**PAB1 Proteasome subunit alpha type-2 in Oryza sativa**

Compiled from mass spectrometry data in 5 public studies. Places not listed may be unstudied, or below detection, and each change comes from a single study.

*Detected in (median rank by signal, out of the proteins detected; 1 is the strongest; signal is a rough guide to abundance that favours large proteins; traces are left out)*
cultured cells; #210 of 1900 (1 study)
anther; #320 of 1700 (1 study)
leaf; #1200 of 7700 (2 studies, 740 to 1700)
shoot (Oryza sativa with Rhizoctonia solani); #2000 of 4300 (1 study)
shoot; #2000 of 4300 (1 study)
seed; #3100 of 6000 (1 study)

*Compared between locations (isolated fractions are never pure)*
seed vs leaf [Oryza sativa]: 2.4-fold lower (n=3)